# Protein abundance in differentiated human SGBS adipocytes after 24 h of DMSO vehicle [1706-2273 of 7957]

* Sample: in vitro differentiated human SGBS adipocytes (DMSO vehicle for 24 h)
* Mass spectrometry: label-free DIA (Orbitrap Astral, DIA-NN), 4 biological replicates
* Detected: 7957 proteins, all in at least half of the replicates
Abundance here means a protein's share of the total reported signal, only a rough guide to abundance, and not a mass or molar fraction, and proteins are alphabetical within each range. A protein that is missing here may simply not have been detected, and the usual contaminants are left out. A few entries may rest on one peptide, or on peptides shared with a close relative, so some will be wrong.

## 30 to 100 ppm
* Protein AAR2 homolog (AAR2)
* ATP-binding cassette sub-family B member 10, mitochondrial (ABCB10)
* ATP-binding cassette sub-family E member 1 (ABCE1)
* ATP-binding cassette sub-family F member 3 (ABCF3)
* sn-1-specific diacylglycerol lipase ABHD11 (ABHD11)
* Lysophosphatidylserine lipase ABHD12 (ABHD12)
* 1-acylglycerol-3-phosphate O-acyltransferase ABHD5 (ABHD5)
* Acyl-coenzyme A thioesterase 9, mitochondrial (ACOT9)
* Peroxisomal acyl-coenzyme A oxidase 2 (ACOX2)
* Low molecular weight phosphotyrosine protein phosphatase (ACP1)
* Long-chain-fatty-acid--CoA ligase 5 (ACSL5)
* Double-stranded RNA-specific adenosine deaminase (ADAR)
* Alpha-adducin (ADD1)
* Adenosine kinase (ADK)
* Adenylosuccinate lyase (ADSL)
* Arf-GAP domain and FG repeat-containing protein 1 (AGFG1)
* Protein AHNAK2 (AHNAK2)
* A-kinase anchor protein 10, mitochondrial (AKAP10)
* A-kinase anchor protein 11 (AKAP11)
* RAC-beta serine/threonine-protein kinase (AKT2)
* Aldehyde dehydrogenase family 16 member A1 (ALDH16A1)
* Alpha-1,3/1,6-mannosyltransferase ALG2 (ALG2)
* Dolichyl-phosphate beta-glucosyltransferase (ALG5)
* N-acetylglucosamine-6-phosphate deacetylase (AMDHD2)
* AMP deaminase 2 (AMPD2)
* AP-3 complex subunit beta-2 (AP3B2)
* AP-3 complex subunit delta-1 (AP3D1)
* AP-3 complex subunit sigma-1 (AP3S1)
* MICOS complex subunit MIC26 (APOO)
* Rho guanine nucleotide exchange factor 11 (ARHGEF11)
* ADP-ribosylation factor-like protein 2 (ARL2)
* Armadillo repeat-containing protein 1 (ARMC1)
* Armadillo repeat-containing X-linked protein 3 (ARMCX3)
* Actin-related protein 2/3 complex subunit 1A (ARPC1A)
* cAMP-regulated phosphoprotein 19 (ARPP19)
* Arylsulfatase B (ARSB)
* Argininosuccinate lyase (ASL)
* Atlastin-2 (ATL2)
* Endoplasmic reticulum transmembrane helix translocase (ATP13A1)
* ATP synthase peripheral stalk subunit F6, mitochondrial (ATP5PF)
* V-type proton ATPase subunit S1 (ATP6AP1)
* V-type proton ATPase subunit C 1 (ATP6V1C1)
* V-type proton ATPase subunit H (ATP6V1H)
* Probable phospholipid-transporting ATPase IIA (ATP9A)
* ATP synthase mitochondrial F1 complex assembly factor 1 (ATPAF1)
* Lipid droplet-regulating VLDL assembly factor AUP1 (AUP1)
* Large proline-rich protein BAG6 (BAG6)
* BBSome complex member BBS7 (BBS7)
* Dehydrogenase/reductase SDR family member 6 (BDH2)
* Protein bicaudal D homolog 2 (BICD2)
* Lys-63-specific deubiquitinase BRCC36 (BRCC3)
* Butyrophilin subfamily 3 member A3 (BTN3A3)
* Complement C4-B (C4B)
* UPF0598 protein C8orf82 (C8orf82)
* Calcium-binding protein 39 (CAB39)
* Multifunctional protein CAD (CAD)
* Calcium/calmodulin-dependent protein kinase type 1 (CAMK1)
* Calcium/calmodulin-dependent protein kinase type II subunit gamma (CAMK2G)
* Calpain-5 (CAPN5)
* Peripheral plasma membrane protein CASK (CASK)
* Caspase-7 (CASP7)
* Carbonyl reductase [NADPH] 3 (CBR3)
* 3-oxoacyl-[acyl-carrier-protein] reductase (CBR4)
* Cell cycle and apoptosis regulator protein 2 (CCAR2)
* Coiled-coil domain-containing protein 50 (CCDC50)
* Mitochondrial potassium channel (CCDC51)
* Coiled-coil domain-containing protein 86 (CCDC86)
* CD276 antigen (CD276)
* Cell division cycle protein 23 homolog (CDC23)
* Cdc42 effector protein 4 (CDC42EP4)
* Cadherin-13 (CDH13)
* CDP-diacylglycerol--inositol 3-phosphatidyltransferase (CDIPT)
* Cyclin-dependent kinase 5 (CDK5)
* Centrosomal protein of 170 kDa (CEP170)
* Choline/ethanolaminephosphotransferase 1 (CEPT1)
* Chromosome alignment-maintaining phosphoprotein 1 (CHAMP1)
* Charged multivesicular body protein 4b (CHMP4B)
* Charged multivesicular body protein 6 (CHMP6)
* Carbohydrate sulfotransferase 3 (CHST3)
* Cold-inducible RNA-binding protein (CIRBP)
* Chloride channel CLIC-like protein 1 (CLCC1)
* H(+)/Cl(-) exchange transporter 6 (CLCN6)
* Claudin-11 (CLDN11)
* CAP-Gly domain-containing linker protein 1 (CLIP1)
* ATP-dependent Clp protease proteolytic subunit, mitochondrial (CLPP)
* Putative lipid scramblase CLPTM1 (CLPTM1)
* Cap-specific mRNA (nucleoside-2'-O-)-methyltransferase 1 (CMTR1)
* Calponin-1 (CNN1)
* Ciliary neurotrophic factor receptor subunit alpha (CNTFR)
* Collagen alpha-1(V) chain (COL5A1)
* COP9 signalosome complex subunit 7a (COPS7A)
* Ubiquinone biosynthesis monooxygenase COQ6, mitochondrial (COQ6)
* Atypical kinase COQ8A, mitochondrial (COQ8A)
* Copine-1 (CPNE1)
* Carnitine O-palmitoyltransferase 1, muscle isoform (CPT1B)
* Cellular retinoic acid-binding protein 2 (CRABP2)
* Cold shock domain-containing protein E1 (CSDE1)
* Chondroitin sulfate proteoglycan 4 (CSPG4)
* C-terminal-binding protein 1 (CTBP1)
* Catenin delta-1 (CTNND1)
* Cullin-2 (CUL2)
* Homeobox protein cut-like 1 (CUX1)
* Plasma membrane ascorbate-dependent reductase CYBRD1 (CYBRD1)
* Cytoplasmic FMR1-interacting protein 1 (CYFIP1)
* Dystroglycan 1 (DAG1)
* DAZ-associated protein 1 (DAZAP1)
* Drebrin (DBN1)
* DDB1- and CUL4-associated factor 8 (DCAF8)
* Dynactin subunit 2 (DCTN2)
* DCN1-like protein 1 (DCUN1D1)
* Protein DDI1 homolog 2 (DDI2)
* Probable ATP-dependent RNA helicase DDX17 (DDX17)
* ATP-dependent RNA helicase DDX3Y (DDX3Y)
* Probable ATP-dependent RNA helicase DDX41 (DDX41)
* ATP-dependent RNA helicase DDX51 (DDX51)
* Deoxyribose-phosphate aldolase (DERA)
* Diacylglycerol O-acyltransferase 2 (DGAT2)
* Diacylglycerol kinase alpha (DGKA)
* Diacylglycerol kinase theta (DGKQ)
* Diacylglycerol kinase zeta (DGKZ)
* Short-chain dehydrogenase/reductase 3 (DHRS3)
* Dehydrogenase/reductase SDR family member 7 (DHRS7)
* ATP-dependent RNA helicase DHX15 (DHX15)
* ATP-dependent RNA helicase DHX30 (DHX30)
* Disco-interacting protein 2 homolog C (DIP2C)
* DmX-like protein 1 (DMXL1)
* Dynamin-binding protein (DNMBP)
* Protein DOP1B (DOP1B)
* Dihydropyrimidine dehydrogenase [NADP(+)] (DPYD)
* Dihydropyrimidinase-related protein 3 (DPYSL3)
* Developmentally-regulated GTP-binding protein 2 (DRG2)
* Dermatan-sulfate epimerase (DSE)
* Dystonin (DST)
* Dystrobrevin beta (DTNB)
* Enoyl-CoA hydratase domain-containing protein 3, mitochondrial (ECHDC3)
* Early endosome antigen 1 (EEA1)
* Elongation factor 1-beta (EEF1B2)
* Eukaryotic translation initiation factor 1A, Y-chromosomal (EIF1AY)
* Eukaryotic translation initiation factor 3 subunit G (EIF3G)
* Eukaryotic translation initiation factor 4B (EIF4B)
* Enolase-phosphatase E1 (ENOPH1)
* Alpha-endosulfine (ENSA)
* Mammalian ependymin-related protein 1 (EPDR1)
* Epidermal growth factor receptor substrate 15-like 1 (EPS15L1)
* Epidermal growth factor receptor kinase substrate 8 (EPS8)
* Ergosterol biosynthetic protein 28 homolog (ERG28)
* Endoplasmic reticulum-Golgi intermediate compartment protein 2 (ERGIC2)
* Endoplasmic reticulum lectin 1 (ERLEC1)
* RNA-binding protein EWS (EWSR1)
* Exocyst complex component 2 (EXOC2)
* Exocyst complex component 3 (EXOC3)
* Fatty acid-binding protein, heart (FABP3)
* FAS-associated death domain protein (FADD)
* FAS-associated factor 2 (FAF2)
* Protein FAM118B (FAM118B)
* Protein FAM98B (FAM98B)
* rRNA 2'-O-methyltransferase fibrillarin (FBL)
* Peptidyl-prolyl cis-trans isomerase FKBP11 (FKBP11)
* Peptidyl-prolyl cis-trans isomerase FKBP8 (FKBP8)
* FAD synthase (FLAD1)
* Flotillin-1 (FLOT1)
* Fibronectin (FN1)
* Formin-binding protein 1 (FNBP1)
* Far upstream element-binding protein 1 (FUBP1)
* Far upstream element-binding protein 3 (FUBP3)
* RNA-binding protein FUS (FUS)
* RNA-binding protein FXR1 (FXR1)
* Gamma-aminobutyric acid receptor-associated protein-like 2 (GABARAPL2)
* UDP-glucose 4-epimerase (GALE)
* Polypeptide N-acetylgalactosaminyltransferase 2 (GALNT2)
* GDP-L-fucose synthase (GFUS)
* Gamma-glutamyl hydrolase (GGH)
* Growth hormone-inducible transmembrane protein (GHITM)
* Alpha-galactosidase A (GLA)
* Mannose-1-phosphate guanylyltransferase regulatory subunit alpha (GMPPA)
* Guanine nucleotide-binding protein subunit alpha-11 (GNA11)
* Guanine nucleotide-binding protein subunit beta-4 (GNB4)
* Bifunctional UDP-N-acetylglucosamine 2-epimerase/N-acetylmannosamine kinase (GNE)
* Glucosamine-6-phosphate deaminase 2 (GNPDA2)
* Glucosamine 6-phosphate N-acetyltransferase (GNPNAT1)
* Golgin subfamily A member 4 (GOLGA4)
* GPI-anchor transamidase component GPAA1 (GPAA1)
* Glypican-1 (GPC1)
* Protein GPR107 (GPR107)
* Glutathione peroxidase 7 (GPX7)
* Probable glutathione peroxidase 8 (GPX8)
* Growth factor receptor-bound protein 2 (GRB2)
* Progranulin (GRN)
* Glycogen synthase kinase-3 beta (GSK3B)
* Glycogenin-1 (GYG1)
* Hyaluronan and proteoglycan link protein 1 (HAPLN1)
* Hyaluronan synthase 1 (HAS1)
* Holocytochrome c-type synthase (HCCS)
* Guanosine-3',5'-bis(diphosphate) 3'-pyrophosphohydrolase MESH1 (HDDC3)
* Hepatoma-derived growth factor (HDGF)
* Haloacid dehalogenase-like hydrolase domain-containing 5 (HDHD5)
* Heme-binding protein 1 (HEBP1)
* Adenosine 5'-monophosphoramidase HINT1 (HINT1)
* Huntingtin-interacting protein 1-related protein (HIP1R)
* HLA class I histocompatibility antigen, C alpha chain (HLA-C)
* 3-hydroxy-3-methylglutaryl-coenzyme A reductase (HMGCR)
* Heterogeneous nuclear ribonucleoprotein A/B (HNRNPAB)
* Heterogeneous nuclear ribonucleoproteins C1/C2 (HNRNPC)
* Heterogeneous nuclear ribonucleoprotein H2 (HNRNPH2)
* Heat shock 70 kDa protein 12A (HSPA12A)
* Heat shock 70 kDa protein 4L (HSPA4L)
* Heat shock protein beta-6 (HSPB6)
* Serine protease HTRA2, mitochondrial (HTRA2)
* Huntingtin (HTT)
* E3 ubiquitin-protein ligase HUWE1 (HUWE1)
* Alpha-L-iduronidase (IDUA)
* Immediate early response 3-interacting protein 1 (IER3IP1)
* Insulin-like growth factor 2 mRNA-binding protein 2 (IGF2BP2)
* Cation-independent mannose-6-phosphate receptor (IGF2R)
* Insulin-like growth factor-binding protein 3 (IGFBP3)
* Inositol polyphosphate 5-phosphatase K (INPP5K)
* Integrator complex subunit 1 (INTS1)
* IST1 homolog (IST1)
* T-cell immunomodulatory protein (ITFG1)
* Integrin alpha-5 (ITGA5)
* Integrin alpha-7 (ITGA7)
* Inositol 1,4,5-trisphosphate-gated calcium channel ITPR1 (ITPR1)
* Inositol 1,4,5-trisphosphate receptor-interacting protein-like 2 (ITPRIPL2)
* Intersectin-1 (ITSN1)
* Tyrosine-protein kinase JAK1 (JAK1)
* 3-ketodihydrosphingosine reductase (KDSR)
* Alpha-ketoglutarate dehydrogenase component 4 (KGD4)
* Far upstream element-binding protein 2 (KHSRP)
* Kinesin light chain 1 (KLC1)
* Importin subunit alpha-4 (KPNA3)
* L-2-hydroxyglutarate dehydrogenase, mitochondrial (L2HGDH)
* Trans-3-hydroxy-L-proline dehydratase (L3HYPDH)
* Serine beta-lactamase-like protein LACTB, mitochondrial (LACTB)
* Leukocyte-associated immunoglobulin-like receptor 1 (LAIR1)
* Laminin subunit beta-2 (LAMB2)
* Laminin subunit gamma-1 (LAMC1)
* Ragulator complex protein LAMTOR4 (LAMTOR4)
* La-related protein 1 (LARP1)
* Lipid droplet-associated hydrolase (LDAH)
* Phospholysine phosphohistidine inorganic pyrophosphate phosphatase (LHPP)
* Lamin-B2 (LMNB2)
* Lysyl oxidase homolog 2 (LOXL2)
* Lipoma-preferred partner (LPP)
* Lipopolysaccharide-responsive and beige-like anchor protein (LRBA)
* U6 snRNA-associated Sm-like protein LSm4 (LSM4)
* Complex III assembly factor LYRM7 (LYRM7)
* Cation-dependent mannose-6-phosphate receptor (M6PR)
* ADP-ribose glycohydrolase MACROD1 (MACROD1)
* Dolichyl-diphosphooligosaccharide--protein glycosyltransferase subunit MAGT1 (MAGT1)
* Mannosyl-oligosaccharide 1,2-alpha-mannosidase IA (MAN1A1)
* Mesencephalic astrocyte-derived neurotrophic factor (MANF)
* Amine oxidase [flavin-containing] A (MAOA)
* Microtubule-associated protein 1A (MAP1A)
* Microtubule-associated protein 1S (MAP1S)
* Dual specificity mitogen-activated protein kinase kinase 1 (MAP2K1)
* Dual specificity mitogen-activated protein kinase kinase 2 (MAP2K2)
* Mitochondrial antiviral-signaling protein (MAVS)
* Muscleblind-like protein 1 (MBNL1)
* Malonyl-CoA-acyl carrier protein transacylase, mitochondrial (MCAT)
* NADP-dependent malic enzyme, mitochondrial (ME3)
* Enoyl-[acyl-carrier-protein] reductase, mitochondrial (MECR)
* Protein MEMO1 (MEMO1)
* Methionine aminopeptidase 1 (METAP1)
* Microsomal glutathione S-transferase 2 (MGST2)
* Protein MIX23 (MIX23)
* E3 ubiquitin-protein ligase makorin-2 (MKRN2)
* Helicase MOV-10 (MOV10)
* Myosin phosphatase Rho-interacting protein (MPRIP)
* Myelin protein zero-like protein 1 (MPZL1)
* Double-strand break repair protein MRE11 (MRE11)
* Large ribosomal subunit protein uL13m (MRPL13)
* Large ribosomal subunit protein uL14m (MRPL14)
* Large ribosomal subunit protein uL16m (MRPL16)
* Large ribosomal subunit protein bL17m (MRPL17)
* Large ribosomal subunit protein uL18m (MRPL18)
* Large ribosomal subunit protein bL19m (MRPL19)
* Large ribosomal subunit protein uL2m (MRPL2)
* Large ribosomal subunit protein uL23m (MRPL23)
* Large ribosomal subunit protein uL24m (MRPL24)
* Large ribosomal subunit protein uL3m (MRPL3)
* Large ribosomal subunit protein bL33m (MRPL33)
* Large ribosomal subunit protein mL38 (MRPL38)
* Large ribosomal subunit protein mL39 (MRPL39)
* Large ribosomal subunit protein mL43 (MRPL43)
* Large ribosomal subunit protein mL45 (MRPL45)
* Large ribosomal subunit protein uL29m (MRPL47)
* Large ribosomal subunit protein mL63 (MRPL57)
* Large ribosomal subunit protein mL62 (MRPL58)
* Large ribosomal subunit protein bL9m (MRPL9)
* Small ribosomal subunit protein uS10m (MRPS10)
* Small ribosomal subunit protein uS11m (MRPS11)
* Small ribosomal subunit protein uS12m (MRPS12)
* Small ribosomal subunit protein uS14m (MRPS14)
* Small ribosomal subunit protein bS16m (MRPS16)
* Small ribosomal subunit protein mS40 (MRPS18B)
* Small ribosomal subunit protein bS18m (MRPS18C)
* Small ribosomal subunit protein uS2m (MRPS2)
* Small ribosomal subunit protein mS22 (MRPS22)
* Small ribosomal subunit protein uS3m (MRPS24)
* Small ribosomal subunit protein mS31 (MRPS31)
* Small ribosomal subunit protein mS33 (MRPS33)
* Small ribosomal subunit protein mS35 (MRPS35)
* Small ribosomal subunit protein uS5m (MRPS5)
* Small ribosomal subunit protein uS9m (MRPS9)
* Methylsterol monooxygenase 1 (MSMO1)
* NADH-ubiquinone oxidoreductase chain 1 (MT-ND1)
* NADH-ubiquinone oxidoreductase chain 4 (MT-ND4)
* Metallothionein-2 (MT2A)
* Mitochondrial carrier homolog 1 (MTCH1)
* Protein LYRIC (MTDH)
* Mitochondrial fission regulator 1 (MTFR1)
* Bifunctional methylenetetrahydrofolate dehydrogenase/cyclohydrolase, mitochondrial (MTHFD2)
* Methionine synthase (MTR)
* Mitochondrial transcription rescue factor 1 (MTRES1)
* Metaxin-1 (MTX1)
* Metaxin-2 (MTX2)
* MYG1 exonuclease (MYG1)
* Unconventional myosin-IXb (MYO9B)
* Glutamine-dependent NAD(+) synthetase (NADSYN1)
* Alpha-N-acetylglucosaminidase (NAGLU)
* Nuclear cap-binding protein subunit 1 (NCBP1)
* Neurochondrin (NCDN)
* Nicastrin (NCSTN)
* NADH dehydrogenase [ubiquinone] 1 alpha subcomplex subunit 5 (NDUFA5)
* NADH dehydrogenase [ubiquinone] 1 alpha subcomplex subunit 7 (NDUFA7)
* NADH dehydrogenase [ubiquinone] 1 alpha subcomplex assembly factor 2 (NDUFAF2)
* NADH dehydrogenase [ubiquinone] 1 beta subcomplex subunit 6 (NDUFB6)
* NADH dehydrogenase [ubiquinone] 1 beta subcomplex subunit 7 (NDUFB7)
* Protein NEDD1 (NEDD1)
* Serine/threonine-protein kinase Nek9 (NEK9)
* Negative elongation factor A (NELFA)
* Cysteine desulfurase (NFS1)
* Na(+)/H(+) exchange regulatory cofactor NHE-RF2 (NHERF2)
* Nidogen-2 (NID2)
* Deaminated glutathione amidase (NIT1)
* Nucleoside diphosphate kinase, mitochondrial (NME4)
* Glycylpeptide N-tetradecanoyltransferase 1 (NMT1)
* Nucleolar protein 16 (NOP16)
* Nucleolar protein 56 (NOP56)
* NPC intracellular cholesterol transporter 1 (NPC1)
* Nuclear protein localization protein 4 homolog (NPLOC4)
* Cytosolic 5'-nucleotidase 3A (NT5C3A)
* Nuclear pore complex protein Nup107 (NUP107)
* Nuclear pore complex protein Nup205 (NUP205)
* Nuclear pore complex protein Nup98-Nup96 (NUP98)
* Nuclear transport factor 2 (NUTF2)
* Ornithine aminotransferase, mitochondrial (OAT)
* Optineurin (OPTN)
* Protein OS-9 (OS9)
* Oxysterol-binding protein 1 (OSBP)
* Mitochondrial inner membrane protein OXA1L (OXA1L)
* Polyadenylate-binding protein 2 (PABPN1)
* Protein kinase C and casein kinase substrate in neurons protein 2 (PACSIN2)
* Platelet-activating factor acetylhydrolase IB subunit alpha2 (PAFAH1B2)
* Polyadenylate-binding protein-interacting protein 1 (PAIP1)
* PALM2-AKAP2 fusion protein (PALM2AKAP2)
* 4'-phosphopantetheine phosphatase (PANK4)
* Phenazine biosynthesis-like domain-containing protein (PBLD)
* Poly(rC)-binding protein 3 (PCBP3)
* Choline-phosphate cytidylyltransferase A (PCYT1A)
* 2',5'-phosphodiesterase 12 (PDE12)
* All trans-polyprenyl-diphosphate synthase PDSS2 (PDSS2)
* Peroxisomal membrane protein 11B (PEX11B)
* Peroxisomal membrane protein PEX14 (PEX14)
* 6-phosphofructo-2-kinase/fructose-2,6-bisphosphatase 3 (PFKFB3)
* ATP-dependent 6-phosphofructokinase, muscle type (PFKM)
* Serine/threonine-protein phosphatase PGAM5, mitochondrial (PGAM5)
* Glycerol-3-phosphate phosphatase (PGP)
* Phosphorylase b kinase gamma catalytic chain, liver/testis isoform (PHKG2)
* Type 1 phosphatidylinositol 4,5-bisphosphate 4-phosphatase (PIP4P1)
* E3 ubiquitin-protein ligase Praja-1 (PJA1)
* Cytosolic phospholipase A2 (PLA2G4A)
* Pleckstrin homology domain-containing family O member 2 (PLEKHO2)
* Perilipin-2 (PLIN2)
* Proteolipid protein 2 (PLP2)
* Pyridoxal phosphate homeostasis protein (PLPBP)
* Plexin-D1 (PLXND1)
* Phosphomannomutase 1 (PMM1)
* Phosphomannomutase 2 (PMM2)
* RNA-binding protein PNO1 (PNO1)
* Patatin-like phospholipase domain-containing protein 2 (PNPLA2)
* Polyribonucleotide nucleotidyltransferase 1, mitochondrial (PNPT1)
* DNA polymerase kappa (POLK)
* DNA-directed RNA polymerase III subunit RPC4 (POLR3D)
* Serum paraoxonase/arylesterase 2 (PON2)
* Periostin (POSTN)
* Amidophosphoribosyltransferase (PPAT)
* Phosphopantothenate--cysteine ligase (PPCS)
* Peptidyl-prolyl cis-trans isomerase D (PPID)
* Periplakin (PPL)
* Protein phosphatase 1A (PPM1A)
* Protein phosphatase methylesterase 1 (PPME1)
* Protoporphyrinogen oxidase (PPOX)
* Serine/threonine-protein phosphatase PP1-alpha catalytic subunit (PPP1CA)
* Protein phosphatase 1 regulatory subunit 1A (PPP1R1A)
* Serine/threonine-protein phosphatase 2A 56 kDa regulatory subunit gamma isoform (PPP2R5C)
* Serine/threonine-protein phosphatase 2A 56 kDa regulatory subunit delta isoform (PPP2R5D)
* Serine/threonine-protein phosphatase 6 regulatory subunit 1 (PPP6R1)
* 5'-AMP-activated protein kinase catalytic subunit alpha-1 (PRKAA1)
* Interferon-inducible double-stranded RNA-dependent protein kinase activator A (PRKRA)
* U4/U6 small nuclear ribonucleoprotein Prp3 (PRPF3)
* Ribose-phosphate pyrophosphokinase 1 (PRPS1)
* Phosphoribosyl pyrophosphate synthase-associated protein 1 (PRPSAP1)
* Protein PRRC1 (PRRC1)
* Protein PRRC2C (PRRC2C)
* 26S proteasome non-ATPase regulatory subunit 9 (PSMD9)
* Proteasome activator complex subunit 3 (PSME3)
* Proteasome assembly chaperone 1 (PSMG1)
* Phosphatidylserine synthase 2 (PTDSS2)
* Tyrosine-protein phosphatase non-receptor type 13 (PTPN13)
* Receptor-type tyrosine-protein phosphatase alpha (PTPRA)
* Transcriptional activator protein Pur-alpha (PURA)
* Pyrroline-5-carboxylate reductase 1, mitochondrial (PYCR1)
* KH domain-containing RNA-binding protein QKI (QKI)
* Ras-related protein Rab-24 (RAB24)
* Ras-related protein Rab-32 (RAB32)
* Ras-related protein Rab-35 (RAB35)
* Ras-related protein Rab-6C (RAB6C)
* Ras-related protein Rab-8B (RAB8B)
* Ras-related protein Rab-9A (RAB9A)
* Ran-specific GTPase-activating protein (RANBP1)
* Ran GTPase-activating protein 1 (RANGAP1)
* Ras-related protein Rap-2c (RAP2C)
* Ras-associated and pleckstrin homology domains-containing protein 1 (RAPH1)
* RNA-binding protein 14 (RBM14)
* RNA-binding protein 3 (RBM3)
* RNA-binding motif, single-stranded-interacting protein 2 (RBMS2)
* Protein RCC2 (RCC2)
* Retinol dehydrogenase 10 (RDH10)
* Receptor expression-enhancing protein 3 (REEP3)
* Reticulophagy regulator 3 (RETREG3)
* Oligoribonuclease, mitochondrial (REXO2)
* Raftlin (RFTN1)
* GTP-binding protein Rheb (RHEB)
* 2-iminobutanoate/2-iminopropanoate deaminase (RIDA)
* Rab-interacting lysosomal protein (RILP)
* E3 ubiquitin-protein ligase RNF13 (RNF13)
* Protein XRP2 (RP2)
* Large ribosomal subunit protein eL37 (RPL37)
* Small ribosomal subunit protein uS19 (RPS15)
* RNA 3'-terminal phosphate cyclase (RTCA)
* RUN and FYVE domain-containing protein 1 (RUFY1)
* Protein S100-A16 (S100A16)
* SUMO-activating enzyme subunit 1 (SAE1)
* SAP domain-containing ribonucleoprotein (SARNP)
* Serine--tRNA ligase, mitochondrial (SARS2)
* Secretory carrier-associated membrane protein 2 (SCAMP2)
* Secretory carrier-associated membrane protein 3 (SCAMP3)
* Protein SCO2 homolog, mitochondrial (SCO2)
* Protein scribble homolog (SCRIB)
* Secernin-2 (SCRN2)
* Stromal cell-derived factor 2 (SDF2)
* Protein transport protein Sec24C (SEC24C)
* Protein transport protein Sec24D (SEC24D)
* Protein sel-1 homolog 1 (SEL1L)
* Plasminogen activator inhibitor 1 (SERPINE1)
* Protein SET (SET)
* Splicing factor 3B subunit 3 (SF3B3)
* N-sulphoglucosamine sulphohydrolase (SGSH)
* SH3 domain-binding glutamic acid-rich-like protein 3 (SH3BGRL3)
* SH3 domain-containing kinase-binding protein 1 (SH3KBP1)
* Sialate O-acetylesterase (SIAE)
* Sigma non-opioid intracellular receptor 1 (SIGMAR1)
* NAD-dependent protein deacetylase sirtuin-2 (SIRT2)
* Solute carrier family 12 member 4 (SLC12A4)
* Monocarboxylate transporter 1 (SLC16A1)
* Excitatory amino acid transporter 1 (SLC1A3)
* Solute carrier family 25 member 16 (SLC25A16)
* Equilibrative nucleoside transporter 1 (SLC29A1)
* Solute carrier family 35 member F6 (SLC35F6)
* Choline transporter-like protein 1 (SLC44A1)
* Sphingomyelin phosphodiesterase 4 (SMPD4)
* Cyclic GMP-AMP phosphodiesterase SMPDL3A (SMPDL3A)
* Small nuclear ribonucleoprotein Sm D2 (SNRPD2)
* Small nuclear ribonucleoprotein E (SNRPE)
* Beta-1-syntrophin (SNTB1)
* NHP2-like protein 1 (SNU13)
* Sorting nexin-4 (SNX4)
* Sorting nexin-9 (SNX9)
* Sorbin and SH3 domain-containing protein 1 (SORBS1)
* Sortilin (SORT1)
* Signal peptidase complex subunit 1 (SPCS1)
* Cytospin-A (SPECC1L)
* Signal recognition particle subunit SRP72 (SRP72)
* Signal recognition particle 9 kDa protein (SRP9)
* SRSF protein kinase 2 (SRPK2)
* Serine racemase (SRR)
* Serrate RNA effector molecule homolog (SRRT)
* Serine/arginine-rich splicing factor 3 (SRSF3)
* Protein phosphatase Slingshot homolog 3 (SSH3)
* Signal transducer and activator of transcription 2 (STAT2)
* Serine/threonine-protein kinase 38 (STK38)
* Stomatin-like protein 1 (STOML1)
* Stomatin-like protein 2, mitochondrial (STOML2)
* Striatin-4 (STRN4)
* E3 ubiquitin-protein ligase CHIP (STUB1)
* Syntaxin-7 (STX7)
* Transcription elongation factor SPT6 (SUPT6H)
* Surfeit locus protein 1 (SURF1)
* Synaptopodin-2 (SYNPO2)
* TGF-beta-activated kinase 1 and MAP3K7-binding protein 1 (TAB1)
* Transforming acidic coiled-coil-containing protein 2 (TACC2)
* Translational activator of cytochrome c oxidase 1 (TACO1)
* TAR DNA-binding protein 43 (TARDBP)
* Ribosome quality control complex subunit TCF25 (TCF25)
* Transcription factor A, mitochondrial (TFAM)
* Transforming growth factor-beta-induced protein ig-h3 (TGFBI)
* Thymidine kinase 2, mitochondrial (TK2)
* Triokinase/FMN cyclase (TKFC)
* Transmembrane emp24 domain-containing protein 4 (TMED4)
* Transmembrane protein 11, mitochondrial (TMEM11)
* Transmembrane protein 126A (TMEM126A)
* Transmembrane protein 164 (TMEM164)
* Transmembrane protein 230 (TMEM230)
* Transmembrane protein 245 (TMEM245)
* Transmembrane protein 268 (TMEM268)
* Trimethyllysine dioxygenase, mitochondrial (TMLHE)
* Transmembrane and ubiquitin-like domain-containing protein 1 (TMUB1)
* Tenascin (TNC)
* TOM1-like protein 2 (TOM1L2)
* Mitochondrial import receptor subunit TOM7 homolog (TOMM7)
* Torsin-1A-interacting protein 1 (TOR1AIP1)
* Tumor protein p53-inducible nuclear protein 2 (TP53INP2)
* Tropomyosin alpha-3 chain (TPM3)
* Thiopurine S-methyltransferase (TPMT)
* Tumor necrosis factor receptor type 1-associated DEATH domain protein (TRADD)
* Trafficking protein particle complex subunit 3 (TRAPPC3)
* Trafficking regulator of GLUT4 1 (TRARG1)
* E3 ubiquitin-protein ligase TRIM56 (TRIM56)
* tRNA (adenine(58)-N(1))-methyltransferase non-catalytic subunit TRM6 (TRMT6)
* Pre-rRNA-processing protein TSR1 homolog (TSR1)
* Tubulin alpha chain-like 3 (TUBAL3)
* Twinfilin-1 (TWF1)
* UDP-N-acetylhexosamine pyrophosphorylase (UAP1)
* UDP-N-acetylhexosamine pyrophosphorylase-like protein 1 (UAP1L1)
* SUMO-activating enzyme subunit 2 (UBA2)
* NEDD8-activating enzyme E1 catalytic subunit (UBA3)
* Ubiquitin-like modifier-activating enzyme 6 (UBA6)
* Ubiquitin-associated protein 2-like (UBAP2L)
* Ubiquitin-conjugating enzyme E2 D1 (UBE2D1)
* NEDD8-conjugating enzyme Ubc12 (UBE2M)
* (E3-independent) E2 ubiquitin-conjugating enzyme (UBE2O)
* Ubiquitin-protein ligase E3C (UBE3C)
* E3 UFM1-protein ligase 1 (UFL1)
* Ubiquitin-fold modifier 1 (UFM1)
* Uridine 5'-monophosphate synthase (UMPS)
* Regulator of nonsense transcripts 2 (UPF2)
* Ubiquinol-cytochrome c reductase complex assembly factor 1 (UQCC1)
* Uroporphyrinogen decarboxylase (UROD)
* Ubiquitin carboxyl-terminal hydrolase 16 (USP16)
* Ubiquitin carboxyl-terminal hydrolase 25 (USP25)
* Ubiquitin carboxyl-terminal hydrolase 47 (USP47)
* Ubiquitin carboxyl-terminal hydrolase 9X (USP9X)
* Vasodilator-stimulated phosphoprotein (VASP)
* Vacuolar protein sorting-associated protein 26C (VPS26C)
* Vacuolar protein sorting-associated protein 45 (VPS45)
* Vacuolar protein sorting-associated protein VTA1 homolog (VTA1)
* Vesicle transport through interaction with t-SNAREs homolog 1A (VTI1A)
* von Willebrand factor A domain-containing protein 8 (VWA8)
* WASH complex subunit 2A (WASHC2A)
* Actin nucleation-promoting factor WASL (WASL)
* WW domain-binding protein 2 (WBP2)
* WD repeat and FYVE domain-containing protein 1 (WDFY1)
* WW domain-containing oxidoreductase (WWOX)
* Exportin-1 (XPO1)
* Exportin-T (XPOT)
* Zinc finger protein 277 (ZNF277)
* Zinc finger ZZ-type and EF-hand domain-containing protein 1 (ZZEF1)